RHOA – Ras homolog family member A in Chlorocebus sabaeus

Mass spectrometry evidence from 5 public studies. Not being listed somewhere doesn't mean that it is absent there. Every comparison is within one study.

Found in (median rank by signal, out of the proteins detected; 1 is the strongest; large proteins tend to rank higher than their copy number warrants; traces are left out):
- COS-7 cells	#310 of 7900 (1 study)
- Vero E6 cells (Chlorocebus sabaeus with Severe acute respiratory syndrome coronavirus 2)	#1600 of 4300 (4 studies, 690 to 2700)
- Vero E6 cells	#2700 of 6100 (1 study)